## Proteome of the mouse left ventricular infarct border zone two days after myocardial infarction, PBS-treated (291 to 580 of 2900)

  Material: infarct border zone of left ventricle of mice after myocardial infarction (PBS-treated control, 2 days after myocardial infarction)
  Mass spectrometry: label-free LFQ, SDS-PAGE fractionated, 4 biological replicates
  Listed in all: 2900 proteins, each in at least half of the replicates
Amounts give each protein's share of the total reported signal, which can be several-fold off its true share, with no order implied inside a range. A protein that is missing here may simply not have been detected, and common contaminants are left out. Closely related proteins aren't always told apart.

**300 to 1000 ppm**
  C1qbp
  Hint2
  Ndufc2

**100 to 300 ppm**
  Abhd11
  Ablim1
  Acad9
  Acadsb
  Aco1
  Acta1
  Actbl2
  Actn4
  Adhfe1
  Adk
  Adprhl1
  Adsl
  Afg3l2
  Ahcy
  Ak2
  Ak3
  Akr7a2
  Alad
  Aldh1b1
  Aldh4a1
  Aldh5a1
  Anxa2
  Apoa4
  Apoo
  Apool
  Arf1/Arf3
  Arhgdia
  Art3
  Atp5f1e
  Auh
  Bag3
  Bcat2
  Bcl2l13
  Bdh1
  Bsg
  C4b
  Ca1
  Calm1
  Calr
  Cat
  Cav1
  Cavin2
  Cavin4
  Cct3
  Cdh2
  Ces1c
  Ces1d
  Cfl1
  Cfl2
  Ckap4
  Ckb
  Cltc
  Clu
  Clybl
  Cmya5
  Col6a1
  Coq5
  Coq6
  Coq7
  Cox6a2
  Cox6b1
  Cox7a2l
  Cp
  Cse1l
  Ctnna3
  Ctsd
  Dbi
  Dbt
  Ddt
  Dhrs4
  Dnm1l
  Dnpep
  Dpysl2
  Dync1h1
  Dysf
  Eci2
  Eif4a1
  Eif5a
  Eppk1
  Esd
  Fahd1
  Fga
  Fgb
  Fgg
  Fis1
  Flna
  Flnb
  Fth1
  Ftl1
  Gc
  Gcn1
  Gfm1
  Gja1
  Glo1
  Glod4
  Gnas
  Gpc1
  Gsn
  Gsta4
  Gstk1
  Gstm2
  Gsto1
  Gyg1
  Hhatl
  Hint1
  Hnrnpa2b1
  Hnrnpk
  Hsd17b8
  Hsdl2
  Hsp90aa1
  Hspb7
  Hspg2
  Iars2
  Idh1
  Isoc2a
  Itgb1
  Kgd4
  Kpnb1
  Lamb1
  Lamb2
  Lap3
  Lgals1
  Lmnb1
  Lrpprc
  Macrod1
  Mccc1
  Mccc2
  Me3
  Mgst3
  Mlycd
  Mpc1
  Mpi
  Mpst
  Mtch2
  Mtco1
  Mtfp1
  Mthfd1
  Mtnd1
  Mtnd4
  Mtnd5
  Mtx2
  Myh11
  Myh3
  Myh7
  Myh9
  Mylk3
  Nampt
  Nceh1
  Ndufa3
  Ndufa7
  Ndufb11
  Ndufb3
  Ndufb6
  Ndufb7
  Ndufb9
  Ndufs5
  Ndufs7
  Npepps
  Oat
  P4hb
  Park7
  Pdia3
  Pdk1
  Pdk2
  Pdk4
  Pfkl
  Pgam1
  Pgls
  Pgm5
  Plec
  Ppa2
  Ppif
  Prdx4
  Psmd2
  Ptges2
  Ptgr2
  Rab11b
  Reep5
  Rmdn1
  Rpsa
  Rtn2
  Rtn4ip1
  Samm50
  Sccpdh
  Scp2
  Sdhc
  Serpina1b
  Serpina3n
  Serpinb6
  Serpinc1
  Serpinh1
  Slc16a1
  Slc25a20
  Slc8a1
  Sorbs1
  Sorbs2
  Spr
  Stip1
  Tacc2
  Taldo1
  Tgm2
  Timm44
  Tln2
  Tpt1
  Trap1
  Tsfm
  Ttr
  Tuba4a
  Txn
  Ube2n
  Usp5
  Vps35
  Vwa8
  Xdh
  Xirp1
  Ywhab

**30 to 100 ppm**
  Acox1
  Acyp2
  Adh5
  Adipoq
  Alyref/Alyref2
  Atic
  Bcam
  Cand2
  Capza2
  Cbr1
  Cbr4
  Cct2
  Cct8
  Clip1
  Col15a1
  Col6a2
  Coq3
  Cox6a1
  Dag1
  Ddb1
  Eef1a1
  Eef1d
  Eef1g
  Fah
  Fermt2
  Fhl2
  Fkbp1a
  Gbe1
  Gpd1
  Gpd1l
  Grhpr
  Gstz1
  Gys1
  H2ax
  H2az2/H2az1
  Hmgb1
  Hmgcl
  Hnrnpa3
  Itga7
  Kng1
  Lnpep
  Lta4h
  Maob
  Map4
  Me1
  Mif
  Naxe
  Nexn
  Nit2
  Nt5c3a
  Nutf2
  Ociad1
  Pitrm1
  Plg
  Plin4
  Pmpca
  Prep
  Prkar1a
  Psma7/Psma8
  Ptpn11
  Rab1a
  Rap1b
  Rps18
  Rps19
  Rps3
  Sptb
  Tagln
  Tkt
  Txnrd2
  Ube2l3
  Vtn